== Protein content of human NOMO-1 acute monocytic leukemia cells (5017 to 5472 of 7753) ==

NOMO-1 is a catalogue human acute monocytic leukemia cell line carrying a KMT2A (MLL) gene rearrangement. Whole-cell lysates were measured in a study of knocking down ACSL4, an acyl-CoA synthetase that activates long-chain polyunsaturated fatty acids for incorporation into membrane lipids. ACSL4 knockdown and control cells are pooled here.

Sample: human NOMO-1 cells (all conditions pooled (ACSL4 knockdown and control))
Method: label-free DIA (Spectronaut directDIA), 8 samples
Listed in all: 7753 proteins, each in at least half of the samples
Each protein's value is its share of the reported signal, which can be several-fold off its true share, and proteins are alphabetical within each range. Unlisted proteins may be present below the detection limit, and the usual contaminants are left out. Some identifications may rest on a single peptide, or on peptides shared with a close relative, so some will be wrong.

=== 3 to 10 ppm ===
Symbol	Accession	Name
ABCB8	Q9NUT2	Mitochondrial potassium channel ATP-binding subunit
ABHD13	Q7L211	Protein ABHD13
ABHD6	Q9BV23	Monoacylglycerol lipase ABHD6
ABI1	Q8IZP0	Abl interactor 1
ABRACL	Q9P1F3	Costars family protein ABRACL
ACOT9	Q9Y305	Acyl-coenzyme A thioesterase 9, mitochondrial
ACP5	P13686	Tartrate-resistant acid phosphatase type 5
ACTR1B	P42025	Beta-centractin
ACTR6	Q9GZN1	Actin-related protein 6
ADCY7	P51828	Adenylate cyclase type 7
ADGRE1	Q14246	Adhesion G protein-coupled receptor E1
AGPAT1	Q99943	1-acyl-sn-glycerol-3-phosphate acyltransferase alpha
ALDH1A3	P47895	Retinaldehyde dehydrogenase 3
ALDH4A1	P30038	Delta-1-pyrroline-5-carboxylate dehydrogenase, mitochondrial
ALG10	Q5BKT4	Dol-P-Glc:Glc(2)Man(9)GlcNAc(2)-PP-Dol alpha-1,2-glucosyltransferase
ALOX5AP	P20292	Arachidonate 5-lipoxygenase-activating protein
AMBRA1	Q9C0C7	Activating molecule in BECN1-regulated autophagy protein 1
AMFR	Q9UKV5	E3 ubiquitin-protein ligase AMFR
AMZ2	Q86W34	Archaemetzincin-2
ANKMY2	Q8IV38	Ankyrin repeat and MYND domain-containing protein 2
ANKRD27	Q96NW4	Ankyrin repeat domain-containing protein 27
ANKZF1	Q9H8Y5	tRNA endonuclease ANKZF1
ANPEP	P15144	Aminopeptidase N
AP4S1	Q9Y587	AP-4 complex subunit sigma-1
APBA1	Q02410	Amyloid-beta A4 precursor protein-binding family A member 1
APH1A	Q96BI3	Gamma-secretase subunit APH-1A
APOBEC3G	Q9HC16	DNA dC->dU-editing enzyme APOBEC-3G
APP	P05067	Amyloid-beta precursor protein
ARHGAP25	P42331	Rho GTPase-activating protein 25
ARHGAP35	Q9NRY4	Rho GTPase-activating protein 35
ARL11	Q969Q4	ADP-ribosylation factor-like protein 11
ARSA	P15289	Arylsulfatase A
ASB6	Q9NWX5	Ankyrin repeat and SOCS box protein 6
ASPH	Q12797	Aspartyl/asparaginyl beta-hydroxylase
ASS1	P00966	Argininosuccinate synthase
ATE1	O95260	Arginyl-tRNA--protein transferase 1
ATG5	Q9H1Y0	Autophagy protein 5
ATP5PD	O75947	ATP synthase peripheral stalk subunit d, mitochondrial
BABAM1	Q9NWV8	BRISC and BRCA1-A complex member 1
BACC1	Q8IXM2	BPTF-associated chromatin complex component 1
BAHCC1	Q9P281	BAH and coiled-coil domain-containing protein 1
BARD1	Q99728	BRCA1-associated RING domain protein 1
BLTP2	Q14667	Bridge-like lipid transfer protein family member 2
BTBD2	Q9BX70	BTB/POZ domain-containing protein 2
C1GALT1	Q9NS00	Glycoprotein-N-acetylgalactosamine 3-beta-galactosyltransferase 1
C2CD5	Q86YS7	C2 domain-containing protein 5
C3orf38	Q5JPI3	Uncharacterized protein C3orf38
C6orf89	Q6UWU4	Bombesin receptor-activated protein C6orf89
CAAP1	Q9H8G2	Caspase activity and apoptosis inhibitor 1
CALCOCO2	Q13137	Calcium-binding and coiled-coil domain-containing protein 2
CAMKMT	Q7Z624	Calmodulin-lysine N-methyltransferase
CASC3	O15234	Protein CASC3
CASP2	P42575	Caspase-2
CASP9	P55211	Caspase-9
CCDC117	Q8IWD4	Coiled-coil domain-containing protein 117
CCDC88C	Q9P219	Protein Daple
CCNL1	Q9UK58	Cyclin-L1
CCNL2	Q96S94	Cyclin-L2
CCR1	P32246	C-C chemokine receptor type 1
CD109	Q6YHK3	CD109 antigen
CD276	Q5ZPR3	CD276 antigen
CD302	Q8IX05	CD302 antigen
CD82	P27701	CD82 antigen
CDC7	O00311	Cell division cycle 7-related protein kinase
CDCA2	Q69YH5	Cell division cycle-associated protein 2
CDCA7L	Q96GN5	Cell division cycle-associated 7-like protein
CDK5RAP1	Q96SZ6	Mitochondrial tRNA methylthiotransferase CDK5RAP1
CDK5RAP2	Q96SN8	CDK5 regulatory subunit-associated protein 2
CENPP	Q6IPU0	Centromere protein P
CENPQ	Q7L2Z9	Centromere protein Q
CEP192	Q8TEP8	Centrosomal protein of 192 kDa
CEP41	Q9BYV8	Centrosomal protein of 41 kDa
CEP43	O95684	Centrosomal protein 43
CEP44	Q9C0F1	Centrosomal protein of 44 kDa
CEP55	Q53EZ4	Centrosomal protein of 55 kDa
CEP76	Q8TAP6	Centrosomal protein of 76 kDa
CERS1	P27544	Ceramide synthase 1
CERS5	Q8N5B7	Ceramide synthase 5
CGAS	Q8N884	Cyclic GMP-AMP synthase
CHD9	Q3L8U1	Chromodomain-helicase-DNA-binding protein 9
CHP1	Q99653	Calcineurin B homologous protein 1
CISD1	Q9NZ45	CDGSH iron-sulfur domain-containing protein 1
CKAP2L	Q8IYA6	Cytoskeleton-associated protein 2-like
CLIC6	Q96NY7	Chloride intracellular channel protein 6
CLIP1	P30622	CAP-Gly domain-containing linker protein 1
CLN5	O75503	Bis(monoacylglycero)phosphate synthase CLN5
CMC2	Q9NRP2	COX assembly mitochondrial protein 2 homolog
CMPK2	Q5EBM0	UMP-CMP kinase 2, mitochondrial
CNOT8	Q9UFF9	CCR4-NOT transcription complex subunit 8
COG7	P83436	Conserved oligomeric Golgi complex subunit 7
COMMD1	Q8N668	COMM domain-containing protein 1
COMMD7	Q86VX2	COMM domain-containing protein 7
COX11	Q9Y6N1	Cytochrome c oxidase assembly protein COX11, mitochondrial
COX16	Q9P0S2	Cytochrome c oxidase assembly protein COX16 homolog, mitochondrial
COX5A	P20674	Cytochrome c oxidase subunit 5A, mitochondrial
CRAT	P43155	Carnitine O-acetyltransferase
CRBN	Q96SW2	Protein cereblon
CRYL1	Q9Y2S2	Lambda-crystallin homolog
CSNK1E	P49674	Casein kinase I isoform epsilon
CTBS	Q01459	Di-N-acetylchitobiase
CTCF	P49711	Transcriptional repressor CTCF
CTDSP1	Q9GZU7	Carboxy-terminal domain RNA polymerase II polypeptide A small phosphatase 1
CUTC	Q9NTM9	Copper homeostasis protein cutC homolog
CYTH1	Q15438	Cytohesin-1
DAPP1	Q9UN19	Dual adapter for phosphotyrosine and 3-phosphotyrosine and 3-phosphoinositide
DCAF15	Q66K64	DDB1- and CUL4-associated factor 15
DCTPP1	Q9H773	dCTP pyrophosphatase 1
DDAH2	O95865	Putative hydrolase DDAH2
DENND4B	O75064	DENN domain-containing protein 4B
DGCR8	Q8WYQ5	Microprocessor complex subunit DGCR8
DIAPH3	Q9NSV4	Protein diaphanous homolog 3
DLX5	P56178	Homeobox protein DLX-5
DMAC2	Q9NW81	Distal membrane-arm assembly complex protein 2
DNAH17	Q9UFH2	Dynein axonemal heavy chain 17
DNAJC17	Q9NVM6	DnaJ homolog subfamily C member 17
DONSON	Q9NYP3	Protein downstream neighbor of Son
DRAM2	Q6UX65	DNA damage-regulated autophagy modulator protein 2
DUS2	Q9NX74	tRNA-dihydrouridine(20) synthase [NAD(P)+]-like
DUSP11	O75319	RNA/RNP complex-1-interacting phosphatase
E2F8	A0AVK6	Transcription factor E2F8
EEIG2	Q5T8I3	EEIG family member 2
EEPD1	Q7L9B9	Endonuclease/exonuclease/phosphatase family domain-containing protein 1
EFL1	Q7Z2Z2	Elongation factor-like GTPase 1
EIF4ENIF1	Q9NRA8	Eukaryotic translation initiation factor 4E transporter
ELOA	Q14241	Elongin-A
ENGASE	Q8NFI3	Cytosolic endo-beta-N-acetylglucosaminidase
ENSEMBL:ENSBTAP00000018574	ENSEMBL:ENSBTAP00000018574	taurus) 55 kDa protein
ENSEMBL:ENSBTAP00000024462	ENSEMBL:ENSBTAP00000024462	taurus) 47 kDa protein
ERBIN	Q96RT1	Erbin
ERCC1	P07992	DNA excision repair protein ERCC-1
ERF	P50548	ETS domain-containing transcription factor ERF
ERGIC3	Q9Y282	Endoplasmic reticulum-Golgi intermediate compartment protein 3
ESRRA	P11474	Steroid hormone receptor ERR1
EXT2	Q93063	Exostosin-2
EXTL2	Q9UBQ6	Exostosin-like 2
F8A1	P23610	40-kDa huntingtin-associated protein
FBN2	P35556	Fibrillin-2
FBXL12	Q9NXK8	F-box/LRR-repeat protein 12
FBXO30	Q8TB52	F-box only protein 30
FBXO38	Q6PIJ6	F-box only protein 38
FBXO45	P0C2W1	F-box/SPRY domain-containing protein 1
FERMT1	Q9BQL6	Fermitin family homolog 1
FHIP2A	Q5W0V3	FHF complex subunit HOOK interacting protein 2A
FLI1	Q01543	Friend leukemia integration 1 transcription factor
FLNC	Q14315	Filamin-C
FRRS1	Q6ZNA5	Ferric-chelate reductase 1
GAB2	Q9UQC2	GRB2-associated-binding protein 2
GBP5	Q96PP8	Guanylate-binding protein 5
GCFC2	P16383	Intron Large complex component GCFC2
GDE1	Q9NZC3	Glycerophosphodiester phosphodiesterase 1
GEMIN6	Q8WXD5	Gem-associated protein 6
GIPC3	Q8TF64	PDZ domain-containing protein GIPC3
GLRX	P35754	Glutaredoxin-1
GLRX5	Q86SX6	Glutaredoxin-related protein 5, mitochondrial
GMNN	O75496	Geminin
GPAT4	Q86UL3	Glycerol-3-phosphate acyltransferase 4
GPBP1	Q86WP2	Vasculin
GPN3	Q9UHW5	GPN-loop GTPase 3
GPR107	Q5VW38	Protein GPR107
GRK4	P32298	G protein-coupled receptor kinase 4
GTF2A2	P52657	Transcription initiation factor IIA subunit 2
GTPBP6	O43824	Putative GTP-binding protein 6
GTPBP8	Q8N3Z3	GTP-binding protein 8
HDAC10	Q969S8	Polyamine deacetylase HDAC10
HDAC4	P56524	Histone deacetylase 4
HDAC7	Q8WUI4	Histone deacetylase 7
HIGD2A	Q9BW72	HIG1 domain family member 2A, mitochondrial
HKDC1	Q2TB90	Hexokinase HKDC1
HMG20B	Q9P0W2	SWI/SNF-related matrix-associated actin-dependent regulator of chromatin subfamily E member 1-related
HSF1	Q00613	Heat shock factor protein 1
HUS1	O60921	Checkpoint protein HUS1
ICAM1	P05362	Intercellular adhesion molecule 1
IFI16	Q16666	Gamma-interferon-inducible protein 16
IFI30	P13284	Gamma-interferon-inducible lysosomal thiol reductase
IFRD2	Q12894	Interferon-related developmental regulator 2
IFT122	Q9HBG6	Intraflagellar transport protein 122 homolog
IGF2BP3	O00425	Insulin-like growth factor 2 mRNA-binding protein 3
IKBKE	Q14164	Inhibitor of nuclear factor kappa-B kinase subunit epsilon
IL18	Q14116	Interleukin-18
IMPACT	Q9P2X3	Protein IMPACT
INF2	Q27J81	Inverted formin-2
ING2	Q9H160	Inhibitor of growth protein 2
INO80C	Q6PI98	INO80 complex subunit C
INPP5B	P32019	Type II inositol 1,4,5-trisphosphate 5-phosphatase
INSR	P06213	Insulin receptor
INTS6L	Q5JSJ4	Integrator complex subunit 6-like
IPO13	O94829	Importin-13
ISG15	P05161	Ubiquitin-like protein ISG15
ITM2C	Q9NQX7	Integral membrane protein 2C
ITPR1	Q14643	Inositol 1,4,5-trisphosphate-gated calcium channel ITPR1
ITPR3	Q14573	Inositol 1,4,5-trisphosphate-gated calcium channel ITPR3
JAK1	P23458	Tyrosine-protein kinase JAK1
JPT1	Q9UK76	Jupiter microtubule associated homolog 1
JUNB	P17275	Transcription factor JunB
KANSL3	Q9P2N6	KAT8 regulatory NSL complex subunit 3
KAT2A	Q92830	Histone acetyltransferase KAT2A
KBTBD2	Q8IY47	Kelch repeat and BTB domain-containing protein 2
KCTD10	Q9H3F6	BTB/POZ domain-containing adapter for CUL3-mediated RhoA degradation protein 3
KDM3A	Q9Y4C1	Lysine-specific demethylase 3A
KIAA0319L	Q8IZA0	Dyslexia-associated protein KIAA0319-like protein
KIF23	Q02241	Kinesin-like protein KIF23
KLF16	Q9BXK1	Krueppel-like factor 16
KMT2B	Q9UMN6	Histone-lysine N-methyltransferase 2B
KYAT1	Q16773	Kynurenine--oxoglutarate transaminase 1
L3HYPDH	Q96EM0	Trans-3-hydroxy-L-proline dehydratase
L3MBTL2	Q969R5	Lethal(3)malignant brain tumor-like protein 2
LAMA2	P24043	Laminin subunit alpha-2
LAMTOR1	Q6IAA8	Ragulator complex protein LAMTOR1
LATS1	O95835	Serine/threonine-protein kinase LATS1
LDLR	P01130	Low-density lipoprotein receptor
LDLRAP1	Q5SW96	Low density lipoprotein receptor adapter protein 1
LETMD1	Q6P1Q0	LETM1 domain-containing protein 1
LIN28B	Q6ZN17	Protein lin-28 homolog B
LIN7A	O14910	Protein lin-7 homolog A
LIPA	P38571	Lysosomal acid lipase/cholesteryl ester hydrolase
LMBR1	Q8WVP7	Limb region 1 protein homolog
LRCH1	Q9Y2L9	Leucine-rich repeat and calponin homology domain-containing protein 1
LRR1	Q96L50	Leucine-rich repeat protein 1
LYST	Q99698	Lysosomal-trafficking regulator
MAP3K1	Q13233	Mitogen-activated protein kinase kinase kinase 1
MAP7D3	Q8IWC1	MAP7 domain-containing protein 3
MBD4	O95243	Methyl-CpG-binding domain protein 4
MED25	Q71SY5	Mediator of RNA polymerase II transcription subunit 25
METTL17	Q9H7H0	Ribosome assembly protein METTL17, mitochondrial
MFF	Q9GZY8	Mitochondrial fission factor
MGLL	Q99685	Monoglyceride lipase
MGME1	Q9BQP7	Mitochondrial genome maintenance exonuclease 1
MGRN1	O60291	E3 ubiquitin-protein ligase MGRN1
MIA2	Q96PC5	Melanoma inhibitory activity protein 2
MIB1	Q86YT6	E3 ubiquitin-protein ligase MIB1
MICOS10	Q5TGZ0	MICOS complex subunit MIC10
MLXIP	Q9HAP2	MLX-interacting protein
MOB3B	Q86TA1	MOB kinase activator 3B
MOCS3	O95396	Adenylyltransferase and sulfurtransferase MOCS3
MPHOSPH6	Q99547	M-phase phosphoprotein 6
MPP2	Q14168	MAGUK p55 subfamily member 2
MRAS	O14807	Ras-related protein M-Ras
MRPL12	P52815	Large ribosomal subunit protein bL12m
MRPL42	Q9Y6G3	Large ribosomal subunit protein mL42
MRPS18C	Q9Y3D5	Small ribosomal subunit protein bS18m
MT-CO1	P00395	Cytochrome c oxidase subunit 1
MT-ND5	P03915	NADH-ubiquinone oxidoreductase chain 5
MT1E	P04732	Metallothionein-1E
MTFR1L	Q9H019	Mitochondrial fission regulator 1-like
MTIF3	Q9H2K0	Translation initiation factor IF-3, mitochondrial
MTMR14	Q8NCE2	Phosphatidylinositol-3,5-bisphosphate 3-phosphatase MTMR14
MTMR8	Q96EF0	Phosphatidylinositol-3,5-bisphosphate 3-phosphatase MTMR8
MTMR9	Q96QG7	Myotubularin-related protein 9
MTPN	P58546	Myotrophin
MTRF1	O75570	Peptide chain release factor 1, mitochondrial
MUL1	Q969V5	Mitochondrial ubiquitin ligase activator of NFKB 1
NATD1	Q8N6N6	Protein NATD1
NCOA3	Q9Y6Q9	Nuclear receptor coactivator 3
NCOA4	Q13772	Nuclear receptor coactivator 4
NDOR1	Q9UHB4	NADPH-dependent diflavin oxidoreductase 1
NDUFA1	O15239	NADH dehydrogenase [ubiquinone] 1 alpha subcomplex subunit 1
NDUFA7	O95182	NADH dehydrogenase [ubiquinone] 1 alpha subcomplex subunit 7
NDUFB8	O95169	NADH dehydrogenase [ubiquinone] 1 beta subcomplex subunit 8, mitochondrial
NECTIN2	Q92692	Nectin-2
NEK6	Q9HC98	Serine/threonine-protein kinase Nek6
NEXMIF	Q5QGS0	Neurite extension and migration factor
NF1	P21359	Neurofibromin
NF2	P35240	Merlin
NFIX	Q14938	Nuclear factor 1 X-type
NIBAN2	Q96TA1	Protein Niban 2
NOMO1	Q15155	BOS complex subunit NOMO1
NOTCH1	P46531	Neurogenic locus notch homolog protein 1
NR3C1	P04150	Glucocorticoid receptor
NSRP1	Q9H0G5	Nuclear speckle splicing regulatory protein 1
NSUN6	Q8TEA1	tRNA (cytosine(72)-C(5))-methyltransferase NSUN6
NUDT8	Q8WV74	Mitochondrial coenzyme A diphosphatase NUDT8
NUP42	O15504	Nucleoporin NUP42
OARD1	Q9Y530	ADP-ribose glycohydrolase OARD1
OBSL1	O75147	Obscurin-like protein 1
OCLN	Q16625	Occludin
OFD1	O75665	Centriole and centriolar satellite protein OFD1
OIP5	O43482	Protein Mis18-beta
OPLAH	O14841	5-oxoprolinase
ORC1	Q13415	Origin recognition complex subunit 1
ORC6	Q9Y5N6	Origin recognition complex subunit 6
ORM1	P02763	Alpha-1-acid glycoprotein 1
ORMDL3	Q8N138	ORM1-like protein 3
OS9	Q13438	Protein OS-9
OSBPL3	Q9H4L5	Oxysterol-binding protein-related protein 3
OSGEPL1	Q9H4B0	tRNA N6-adenosine threonylcarbamoyltransferase, mitochondrial
OSTM1	Q86WC4	Osteopetrosis-associated transmembrane protein 1
PACS1	Q6VY07	Phosphofurin acidic cluster sorting protein 1
PAFAH2	Q99487	Platelet-activating factor acetylhydrolase 2, cytoplasmic
PAN2	Q504Q3	PAN2-PAN3 deadenylation complex catalytic subunit PAN2
PAN3	Q58A45	PAN2-PAN3 deadenylation complex subunit PAN3
PAPOLG	Q9BWT3	Poly(A) polymerase gamma
PARP12	Q9H0J9	Protein mono-ADP-ribosyltransferase PARP12
PARS2	Q7L3T8	Probable proline--tRNA ligase, mitochondrial
PATZ1	Q9HBE1	POZ-, AT hook-, and zinc finger-containing protein 1
PBX2	P40425	Pre-B-cell leukemia transcription factor 2
PBX3	P40426	Pre-B-cell leukemia transcription factor 3
PBXIP1	Q96AQ6	Pre-B-cell leukemia transcription factor-interacting protein 1
PCBD2	Q9H0N5	Pterin-4-alpha-carbinolamine dehydratase 2
PCGF1	Q9BSM1	Polycomb group RING finger protein 1
PDK2	Q15119	[Pyruvate dehydrogenase (acetyl-transferring)] kinase isozyme 2, mitochondrial
PDP1	Q9P0J1	[Pyruvate dehydrogenase [acetyl-transferring]]-phosphatase 1, mitochondrial
PDSS2	Q86YH6	All trans-polyprenyl-diphosphate synthase PDSS2
PEX14	O75381	Peroxisomal membrane protein PEX14
PFDN1	O60925	Prefoldin subunit 1
PFDN5	Q99471	Prefoldin subunit 5
PFKFB3	Q16875	6-phosphofructo-2-kinase/fructose-2,6-bisphosphatase 3
PHF10	Q8WUB8	PHD finger protein 10
PIH1D1	Q9NWS0	PIH1 domain-containing protein 1
PIK3C2A	O00443	Phosphatidylinositol 4-phosphate 3-kinase C2 domain-containing subunit alpha
PIMREG	Q9BSJ6	Protein PIMREG
PIP5K1A	Q99755	Phosphatidylinositol 4-phosphate 5-kinase type-1 alpha
PKN3	Q6P5Z2	Serine/threonine-protein kinase N3
POC1A	Q8NBT0	POC1 centriolar protein homolog A
POLG	P54098	DNA polymerase subunit gamma-1
PPHLN1	Q8NEY8	Periphilin-1
PPM1L	Q5SGD2	Protein phosphatase 1L
PPP1R21	Q6ZMI0	Protein phosphatase 1 regulatory subunit 21
PPP1R3D	O95685	Protein phosphatase 1 regulatory subunit 3D
PPP2CB	P62714	Serine/threonine-protein phosphatase 2A catalytic subunit beta isoform
PRR3	P79522	Proline-rich protein 3
PRSS57	Q6UWY2	Serine protease 57
PTGS1	P23219	Prostaglandin G/H synthase 1
PTMS	P20962	Parathymosin
PYROXD1	Q8WU10	Pyridine nucleotide-disulfide oxidoreductase domain-containing protein 1
R3HDM1	Q15032	R3H domain-containing protein 1
RAB20	Q9NX57	Ras-related protein Rab-20
RAB3A	P20336	Ras-related protein Rab-3A
RAB43	Q86YS6	Ras-related protein Rab-43
RAB7B	Q96AH8	Ras-related protein Rab-7b
RABGAP1	Q9Y3P9	Rab GTPase-activating protein 1
RABIF	P47224	Guanine nucleotide exchange factor MSS4
RAC3	P60763	Ras-related C3 botulinum toxin substrate 3
RAD51C	O43502	DNA repair protein RAD51 homolog 3
RAD54B	Q9Y620	DNA repair and recombination protein RAD54B
RAD9A	Q99638	Cell cycle checkpoint control protein RAD9A
RALGAPA2	Q2PPJ7	Ral GTPase-activating protein subunit alpha-2
RAMAC	Q9BTL3	RNA guanine-N7 methyltransferase activating subunit
RAP1GAP2	Q684P5	Rap1 GTPase-activating protein 2
RAP2A	P10114	Ras-related protein Rap-2a
RBM38	Q9H0Z9	RNA-binding protein 38
RBMX2	Q9Y388	RNA-binding motif protein, X-linked 2
RBPMS2	Q6ZRY4	RNA-binding protein with multiple splicing 2
RCN2	Q14257	Reticulocalbin-2
RFX5	P48382	DNA-binding protein RFX5
RGS10	O43665	Regulator of G-protein signaling 10
RIPOR1	Q6ZS17	Rho family-interacting cell polarization regulator 1
RNF113A	O15541	E3 ubiquitin-protein ligase RNF113A
RNF13	O43567	E3 ubiquitin-protein ligase RNF13
RNF14	Q9UBS8	E3 ubiquitin-protein ligase RNF14
RNF169	Q8NCN4	E3 ubiquitin-protein ligase RNF169
RNF25	Q96BH1	E3 ubiquitin-protein ligase RNF25
RNF7	Q9UBF6	RING-box protein 2
RSF1	Q96T23	Remodeling and spacing factor 1
RUNX3	Q13761	Runt-related transcription factor 3
RWDD1	Q9H446	RWD domain-containing protein 1
SAP130	Q9H0E3	Histone deacetylase complex subunit SAP130
SCFD2	Q8WU76	Sec1 family domain-containing protein 2
SERPINF1	P36955	Pigment epithelium-derived factor
SFT2D3	Q587I9	Vesicle transport protein SFT2C
SFXN2	Q96NB2	Sideroflexin-2
SFXN5	Q8TD22	Sideroflexin-5
SGO2	Q562F6	Shugoshin 2
SGPL1	O95470	Sphingosine-1-phosphate lyase 1
SHC1	P29353	SHC-transforming protein 1
SIGLEC12	Q96PQ1	Sialic acid-binding Ig-like lectin 12
SIK3	Q9Y2K2	Serine/threonine-protein kinase SIK3
SIRT1	Q96EB6	NAD-dependent protein deacetylase sirtuin-1
SKIC2	Q15477	Superkiller complex protein 2
SLC25A26	Q70HW3	Mitochondrial S-adenosylmethionine carrier protein
SLC35A3	Q9Y2D2	UDP-N-acetylglucosamine transporter
SLC35F1	Q5T1Q4	Solute carrier family 35 member F1
SLC35F2	Q8IXU6	Solute carrier family 35 member F2
SLC38A9	Q8NBW4	Neutral amino acid transporter 9
SLC39A7	Q92504	Zinc transporter SLC39A7
SMAD3	P84022	Mothers against decapentaplegic homolog 3
SMAD5	Q99717	Mothers against decapentaplegic homolog 5
SMG1	Q96Q15	Serine/threonine-protein kinase SMG1
SOAT1	P35610	Sterol O-acyltransferase 1
SPEN	Q96T58	Msx2-interacting protein
SPPL2A	Q8TCT8	Signal peptide peptidase-like 2A
SRSF4	Q08170	Serine/arginine-rich splicing factor 4
ST3GAL1	Q11201	CMP-N-acetylneuraminate-beta-galactosamide-alpha-2,3-sialyltransferase 1
STIL	Q15468	SCL-interrupting locus protein
STX16	O14662	Syntaxin-16
STX17	P56962	Syntaxin-17
SULT1A1	P50225	Sulfotransferase 1A1
SUN1	O94901	SUN domain-containing protein 1
SUPT20H	Q8NEM7	Transcription factor SPT20 homolog
SYNE2	Q8WXH0	Nesprin-2
TAF4	O00268	Transcription initiation factor TFIID subunit 4
TAF6L	Q9Y6J9	TAF6-like RNA polymerase II p300/CBP-associated factor-associated factor 65 kDa subunit 6L
TAOK2	Q9UL54	Serine/threonine-protein kinase TAO2
TAPBPL	Q9BX59	Tapasin-related protein
TARBP2	Q15633	RISC-loading complex subunit TARBP2
TASOR2	Q5VWN6	Protein TASOR 2
TBC1D24	Q9ULP9	TBC1 domain family member 24
TBC1D2B	Q9UPU7	TBC1 domain family member 2B
TCEAL4	Q96EI5	Transcription elongation factor A protein-like 4
TCF20	Q9UGU0	Transcription factor 20
TDG	Q13569	G/T mismatch-specific thymine DNA glycosylase
TDRD3	Q9H7E2	Tudor domain-containing protein 3
TENT5A	Q96IP4	Terminal nucleotidyltransferase 5A
TGFBR1	P36897	TGF-beta receptor type-1
TM7SF3	Q9NS93	Transmembrane 7 superfamily member 3
TMC6	Q7Z403	Transmembrane channel-like protein 6
TMC8	Q8IU68	Transmembrane channel-like protein 8
TMED1	Q13445	Transmembrane emp24 domain-containing protein 1
TMED2	Q15363	Transmembrane emp24 domain-containing protein 2
TMEM147	Q9BVK8	BOS complex subunit TMEM147
TMEM230	Q96A57	Transmembrane protein 230
TMEM242	Q9NWH2	Transmembrane protein 242
TMEM259	Q4ZIN3	Membralin
TNPO2	O14787	Transportin-2
TOM1	O60784	Target of Myb1 membrane trafficking protein
TOMM5	Q8N4H5	Mitochondrial import receptor subunit TOM5 homolog
TOMM7	Q9P0U1	Mitochondrial import receptor subunit TOM7 homolog
TRAFD1	O14545	TRAF-type zinc finger domain-containing protein 1
TRIM32	Q13049	E3 ubiquitin-protein ligase TRIM32
TRIM41	Q8WV44	E3 ubiquitin-protein ligase TRIM41
TUT1	Q9H6E5	Speckle targeted PIP5K1A-regulated poly(A) polymerase
TUT7	Q5VYS8	Terminal uridylyltransferase 7
TXNDC15	Q96J42	Thioredoxin domain-containing protein 15
TYW1	Q9NV66	S-adenosyl-L-methionine-dependent tRNA 4-demethylwyosine synthase TYW1
UBE2H	P62256	Ubiquitin-conjugating enzyme E2 H
UBN1	Q9NPG3	Ubinuclein-1
UBP1	Q9NZI7	Upstream-binding protein 1
UBR3	Q6ZT12	E3 ubiquitin-protein ligase UBR3
UCHL3	P15374	Ubiquitin carboxyl-terminal hydrolase isozyme L3
UEVLD	Q8IX04	Ubiquitin-conjugating enzyme E2 variant 3
UIMC1	Q96RL1	BRCA1-A complex subunit RAP80
USF2	Q15853	Upstream stimulatory factor 2
USP12	O75317	Ubiquitin carboxyl-terminal hydrolase 12
USP3	Q9Y6I4	Ubiquitin carboxyl-terminal hydrolase 3
UTP23	Q9BRU9	rRNA-processing protein UTP23 homolog
VPS41	P49754	Vacuolar protein sorting-associated protein 41 homolog
VTI1A	Q96AJ9	Vesicle transport through interaction with t-SNAREs homolog 1A
WASHC2C	Q9Y4E1	WASH complex subunit 2C
WASHC3	Q9Y3C0	WASH complex subunit 3
WDR45	Q9Y484	WD repeat domain phosphoinositide-interacting protein 4
XRCC3	O43542	DNA repair protein XRCC3
ZBTB2	Q8N680	Zinc finger and BTB domain-containing protein 2
ZBTB33	Q86T24	Transcriptional regulator Kaiso
ZCCHC17	Q9NP64	Zinc finger CCHC domain-containing protein 17
ZFC3H1	O60293	Zinc finger C3H1 domain-containing protein
ZFYVE1	Q9HBF4	Zinc finger FYVE domain-containing protein 1
ZKSCAN1	P17029	Zinc finger protein with KRAB and SCAN domains 1
ZMIZ2	Q8NF64	Zinc finger MIZ domain-containing protein 2
ZNF280C	Q8ND82	Zinc finger protein 280C
ZNF512B	Q96KM6	Zinc finger protein 512B
ZNF516	Q92618	Zinc finger protein 516
ZNF629	Q9UEG4	Zinc finger protein 629
ZNF672	Q499Z4	Zinc finger protein 672
ZNF740	Q8NDX6	Zinc finger protein 740
ZNF768	Q9H5H4	Zinc finger protein 768
ZNF830	Q96NB3	Zinc finger protein 830
ZNFX1	Q9P2E3	NFX1-type zinc finger-containing protein 1